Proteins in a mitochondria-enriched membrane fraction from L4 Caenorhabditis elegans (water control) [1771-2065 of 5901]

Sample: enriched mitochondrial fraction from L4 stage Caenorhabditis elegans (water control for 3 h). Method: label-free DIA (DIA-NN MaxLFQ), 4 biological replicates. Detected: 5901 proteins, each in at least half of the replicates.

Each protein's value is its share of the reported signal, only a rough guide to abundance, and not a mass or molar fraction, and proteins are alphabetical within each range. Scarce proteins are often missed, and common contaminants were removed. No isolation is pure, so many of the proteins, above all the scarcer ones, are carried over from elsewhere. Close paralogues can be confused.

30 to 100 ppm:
  acbp-1 (Acyl-CoA-binding protein homolog 1)
  acn-1 (Inactive angiotensin-converting enzyme-related protein)
  akt-1 (Serine/threonine-protein kinase akt-1)
  aph-2 (Nicastrin)
  app-1 (Xaa-Pro aminopeptidase app-1)
  B0024.11 (Putative pseudouridine synthase B0024.11)
  B0041.2b
  B0395.3 (Carn_acyltransf domain-containing protein)
  B0495.9 (Uncharacterized protein B0495.9)
  bre-1 (GDP-mannose 4,6 dehydratase 1)
  C01G8.3
  C01G8.6
  C02F5.3 (Uncharacterized GTP-binding protein C02F5.3)
  C05D9.1 (PX domain-containing protein)
  C06G1.4
  C06H5.6a (MFS domain-containing protein)
  C15H9.4
  C17E4.5 (RRM domain-containing protein)
  C17H12.8 (CUB_2 domain-containing protein)
  C18D11.4a (RRM domain-containing protein)
  C23G10.2 (RutC family protein C23G10.2)
  C24A3.4
  C25A1.13 (L51_S25_CI-B8 domain-containing protein)
  C25G6.2 (Tetraspanin)
  C26C6.1a (HMG box domain-containing protein)
  C27H5.3a
  C28C12.9
  C29F5.1
  C30F12.7 (Isocitrate dehydrogenase)
  C30G12.2
  C31H1.6a
  C32F10.1a (Oxysterol-binding protein)
  C34B2.7 (Succinate dehydrogenase [ubiquinone] flavoprotein subunit, mitochondrial)
  C38C10.2 (Uncharacterized transporter slc-17.2)
  C38H2.2 (Glycoprotein-N-acetylgalactosamine 3-beta-galactosyltransferase 1)
  C47B2.2
  C48B6.2 (U3 small nucleolar ribonucleoprotein protein imp3)
  C50D2.7 (Probable ADP-dependent glucokinase)
  C52B9.4
  C54E4.2a (Thyroglobulin type-1 domain-containing protein)
  cgt-3 (Ceramide glucosyltransferase 3)
  coq-5 (2-methoxy-6-polyprenyl-1,4-benzoquinol methylase, mitochondrial)
  coq-6 (Ubiquinone biosynthesis monooxygenase COQ6, mitochondrial)
  coq-8 (Atypical kinase coq-8, mitochondrial)
  cpr-1 (Gut-specific cysteine proteinase)
  cth-2 (Putative cystathionine gamma-lyase 2)
  cup-15 (Coelomocyte uptake defective protein 15)
  cwc-15 (Spliceosome-associated protein CWC15 homolog)
  czw-1 (Centromere/kinetochore protein zw10 homolog)
  D1007.14
  D2045.2
  DC2.5a
  dcaf-1 (DDB1- and CUL4-associated factor homolog 1)
  ddb-1 (DNA damage-binding protein 1)
  deps-1 (P-granule-associated protein deps-1)
  dhs-27 (Uncharacterized oxidoreductase dhs-27)
  dhs-5 (Uncharacterized oxidoreductase dhs-5)
  dpy-13 (Cuticle collagen dpy-13)
  E01G4.1a (Rab-GAP TBC domain-containing protein)
  F01G4.3
  F02E9.9a (Dipeptidyl peptidase 3)
  F07A11.2a (Glutamine--fructose-6-phosphate transaminase (isomerizing))
  F07H5.9a
  F08F1.6 (Saposin B-type domain-containing protein)
  F09F7.3 (DNA-directed RNA polymerase subunit beta)
  F10D7.2 (MFS domain-containing protein)
  F10G7.11
  F11A10.2 (Matrin-type domain-containing protein)
  F13D12.9
  F13H8.2 (Utp12 domain-containing protein)
  F15G9.4a (EGF-like domain-containing protein)
  F17C11.7a
  F18C12.2a (J domain-containing protein)
  F18H3.1 (SPRY domain-containing protein 7)
  F19C7.1
  F20D1.3
  F20G2.2
  F20G4.1
  F21D5.8
  F23H12.1 (V-SNARE coiled-coil homology domain-containing protein)
  F25B4.5
  F25B5.7a
  F26A3.1 (Lipid droplet-associated hydrolase)
  F27D9.6
  F33A8.4
  F33G12.5 (GOLGA2L5 domain-containing protein)
  F35C8.5 (Cholesterol 25-hydroxylase-like protein)
  F36H1.6 (10-formyltetrahydrofolate dehydrogenase)
  F41E6.2 (Ground-like domain-containing protein)
  F43E2.4
  F44B9.5 (Lipid droplet-regulating VLDL assembly factor AUP1 homolog)
  F44E2.10 (Malectin domain-containing protein)
  F44G3.6 (Skp1-related protein)
  F49D11.1 (WD_REPEATS_REGION domain-containing protein)
  F53C3.13e (acidPPc domain-containing protein)
  F53E10.6 (RRP15-like protein)
  F53F4.5a (Flavin-containing monooxygenase)
  F54C8.7 (Uncharacterized protein F54C8.7)
  F54E2.1
  F55A12.4a
  F55A12.7 (MHD domain-containing protein)
  F55D10.1 (Alpha-mannosidase)
  F55E10.6
  F56B3.8a (Ribosomal_L2_C domain-containing protein)
  F56D3.1
  F56D5.6a
  F56F3.2a (NRF domain-containing protein)
  F58B4.5 (CHK domain-containing protein)
  F58F6.4 (AAA domain-containing protein)
  F59F4.1 (Acyl-coenzyme A oxidase)
  fbf-2 (Fem-3 mRNA-binding factor 2)
  fzo-1 (Transmembrane GTPase fzo-1)
  gck-3 (Germinal center kinase 3)
  gop-3 (SAM50-like protein gop-3)
  gpd-4/gpd-1 (Glyceraldehyde-3-phosphate dehydrogenase 4)
  gst-36 (Probable glutathione S-transferase gst-36)
  H13N06.4a (Sulfite oxidase)
  H19M22.2b
  har-1 (Hemiasterlin resistant protein 1)
  hex-1 (Beta-hexosaminidase A)
  hmg-1.2 (High mobility group protein 1.2)
  hsp-12.2 (Heat shock protein Hsp-12.2)
  ina-1 (Integrin alpha ina-1)
  isw-1 (Chromatin-remodeling complex ATPase chain isw-1)
  JC8.14
  JC8.2 (WD_REPEATS_REGION domain-containing protein)
  jmjc-1 (Bifunctional lysine-specific demethylase and histidyl-hydroxylase NO66)
  K01H12.2 (ADP\/ATP translocase)
  K02B12.3 (WD_REPEATS_REGION domain-containing protein)
  K02G10.7b
  K04A8.1
  K07C6.5 (Cytochrome P450 family)
  K07E3.4a (Formate--tetrahydrofolate ligase)
  K08F4.9
  K09E9.2
  K10C8.3c (IST1 homolog)
  K10D2.3 (4Fe-4S ferredoxin-type domain-containing protein)
  K11D12.3a (7TM GPCR, serpentine receptor class r (Str))
  klc-2 (Kinesin light chain)
  lec-8 (Probable galaptin lec-8)
  lnp-1 (Endoplasmic reticulum junction formation protein lunapark-1)
  lonp-1 (Lon protease homolog, mitochondrial)
  M03F8.3a
  M05B5.4
  M05D6.5b (HIG1 domain-containing protein)
  mask-1 (Ankyrin repeat and KH domain-containing protein mask-1)
  math-33 (Ubiquitin carboxyl-terminal hydrolase 7)
  mcm-4 (DNA replication licensing factor mcm-4)
  mcm-5 (DNA replication licensing factor mcm-5)
  mec-12 (Tubulin alpha-3 chain)
  metr-1 (Probable methionine synthase)
  mlc-4 (Myosin regulatory light chain)
  mlt-10 (Molting protein mlt-10)
  mpc-2 (Probable mitochondrial pyruvate carrier 2)
  mrpl-41 (Large ribosomal subunit protein mL41)
  mrpl-45 (Large ribosomal subunit protein mL45)
  mrps-10 (Small ribosomal subunit protein uS10m)
  mrps-16 (Small ribosomal subunit protein bS16m)
  mrps-9 (Small ribosomal subunit protein uS9m)
  msi-1 (RNA-binding protein Musashi homolog 1)
  mspn-1 (Mitochondrial sorting homolog)
  mtx-2 (Metaxin-2 homolog)
  mua-3 (Transmembrane cell adhesion receptor mua-3)
  nas-11 (Zinc metalloproteinase nas-11)
  ned-8 (Ubiquitin-like protein NEDD8)
  nekl-3 (Serine/threonine-protein kinase nekl-3)
  nol-16 (Nucleolar protein 16)
  npl-4.2 (Nuclear protein localization protein 4 homolog 2)
  npp-20 (Protein SEC13 homolog)
  nrf-6 (Nose resistant to fluoxetine protein 6)
  nrfl-1 (Na(+)/H(+) exchange regulatory cofactor-like protein nrfl-1)
  ooc-5 (Torsin-like protein)
  par-1 (Serine/threonine-protein kinase par-1)
  pat-3 (Integrin beta pat-3)
  pfd-5 (Probable prefoldin subunit 5)
  pfd-6 (Probable prefoldin subunit 6)
  pigk-1 (Putative GPI-anchor transamidase)
  ptc-3 (Protein patched homolog 3)
  R06B9.4 (Arrestin_C domain-containing protein)
  R07E5.7
  R08B4.3 (Protein yippee-like)
  R08E3.1a
  R09H10.5
  R102.2 (DUF4440 domain-containing protein)
  R11E3.8a (Acylaminoacyl-peptidase)
  R11H6.5 (DZF domain-containing protein)
  R12C12.2 (RanBD1 domain-containing protein)
  R31.1a
  rha-1 (ATP-dependent RNA helicase A)
  ric-8 (Chaperone ric-8)
  riok-1 (Serine/threonine-protein kinase RIO1)
  rrp-1 (Ribosomal RNA processing protein 1 homolog)
  rrp-8 (Ribosomal RNA-processing protein 8)
  rsp-5 (Probable splicing factor, arginine/serine-rich 5)
  sams-4 (Probable S-adenosylmethionine synthase 4)
  sel-2 (Putative neurobeachin homolog)
  sftb-6 (Splicing factor 3B subunit 6-like protein)
  sgk-1 (Serine/threonine-protein kinase sgk-1)
  soc-2 (Leucine-rich repeat protein soc-2)
  spt-5 (Transcription elongation factor SPT5)
  sucg-1 (Succinate--CoA ligase [GDP-forming] subunit beta, mitochondrial)
  T02C12.1
  T06A10.1a (RNA helicase)
  T08A9.9 (Saposin B-type domain-containing protein)
  T10E10.7 (Col_cuticle_N domain-containing protein)
  T11F9.11
  T12A2.15 (C2 domain-containing protein)
  T19A6.3b (Transmembrane protein 188)
  T21B10.3
  T21B6.1 (Dystroglycan 1)
  T21E3.3
  T23B3.2
  T23F6.4a
  T23H2.1
  T24B8.3a
  T25D3.2 (39S ribosomal protein L28, mitochondrial)
  T26C5.1
  T26G10.1 (Putative ATP-dependent RNA helicase T26G10.1)
  T27A3.2a (Ubiquitin carboxyl-terminal hydrolase)
  T27F6.6 (Putative neutral sphingomyelinase)
  T28C6.7a
  tac-1 (Transforming acid coiled-coil-containing protein 1)
  tag-225 (Putative metalloproteinase inhibitor tag-225)
  tag-72 (mRNA cap guanine-N(7) methyltransferase)
  tin-10 (Mitochondrial import inner membrane translocase subunit Tim10)
  tofu-6 (Embryonic developmental protein tofu-6)
  tppp-1 (Tubulin polymerization-promoting protein homolog)
  tric-1B.1 (Trimeric intracellular cation channel type 1B.1)
  tsfm-1 (Elongation factor Ts, mitochondrial)
  txdc-9 (Thioredoxin domain-containing protein 9)
  ubxn-6 (UBX domain-containing protein 6)
  ufd-1 (Ubiquitin fusion degradation protein 1 homolog)
  umps-1 (Uridine 5'-monophosphate synthase)
  unc-11 (Phosphatidylinositol-binding clathrin assembly protein unc-11)
  unc-78 (Actin-interacting protein 1)
  urm-1 (Ubiquitin-related modifier 1 homolog)
  vrk-1 (Serine/threonine-protein kinase VRK1)
  VW02B12L.3
  W03F8.4
  W04B5.3a (Galectin domain-containing protein)
  W04G3.5 (Pribosyltran_N domain-containing protein)
  W06B11.3
  W07E6.2a (NLE domain-containing protein)
  wdr-46 (WD repeat-containing protein 46)
  Y105E8A.3
  Y105E8A.9 (AP-1 complex subunit gamma)
  Y113G7A.4a
  Y11D7A.10a
  Y17G7B.12 (RNA exonuclease 4)
  Y23H5A.7b (Cysteinyl-tRNA synthetase)
  Y32F6B.1 (Solute carrier organic anion transporter family member)
  Y38E10A.22a
  Y39A1A.22
  Y41C4A.8
  Y41E3.1a
  Y42G9A.4e
  Y45G12B.3 (L-2-hydroxyglutarate dehydrogenase, mitochondrial)
  Y45G12C.2a (Glutathione S-transferase P 10)
  Y47D3A.21 (Density-regulated protein homolog)
  Y47G6A.22
  Y48E1A.1a (DNA-directed RNA polymerase subunit)
  Y48E1B.5
  Y48G8AL.5a (tRNA (cytosine(34)-C(5))-methyltransferase)
  Y50D7A.9
  Y50E8A.16
  Y51A2D.13a
  Y51H4A.15 (Pre-rRNA-processing protein TSR2 homolog)
  Y53C10A.5 (Lipid_desat domain-containing protein)
  Y53F4B.30
  Y54E10A.3
  Y54E10BR.4 (RNA-binding protein NOB1)
  Y54F10BM.14
  Y54G11A.3 (RNA helicase)
  Y54G9A.7
  Y56A3A.19 (Acyl carrier protein)
  Y56A3A.1a (NOT2_3_5 domain-containing protein)
  Y58A7A.1b (Copper transport protein)
  Y58A7A.3 (IBR domain-containing protein)
  Y69A2AR.16a
  Y6D11A.1 (RNase_PH domain-containing protein)
  Y71G12B.14 (Sm domain-containing protein)
  Y71G12B.25a (MFS domain-containing protein)
  Y73C8B.3
  Y80D3A.5 (Cytochrome P450 family)
  Y82E9BR.15 (Elongin-C)
  Y87G2A.9 (UBC core domain-containing protein)
  Y94H6A.5a (ATP-dependent RNA helicase)
  ZC204.12
  ZC64.2
  ZK121.1a (Glutaredoxin domain-containing protein)
  ZK337.1a
  ZK593.7 (Sm domain-containing protein)
  ZK686.2 (Putative ATP-dependent RNA helicase ZK686.2)
  ZK792.5
  ZK973.11 (Thioredoxin domain-containing protein)